**Drosophila melanogaster 18w Tlr protein**

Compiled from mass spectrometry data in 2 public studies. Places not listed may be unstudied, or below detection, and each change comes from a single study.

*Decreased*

* salm knockdown vs wild type [indirect flight muscles of adult Drosophila melanogaster]: 3.8x (n=2)

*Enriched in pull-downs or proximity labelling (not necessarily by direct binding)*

* Toll-8::sYFP2 GFP-Trap pull-down vs control GFP-Trap pull-down without GFP [anti-GFP pull-downs from Drosophila melanogaster embryos]: quantified only in Toll-8::sYFP2 (n=3)

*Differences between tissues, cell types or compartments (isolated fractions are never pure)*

* jump muscle vs flight muscle [Drosophila melanogaster]: 21x lower (n=2)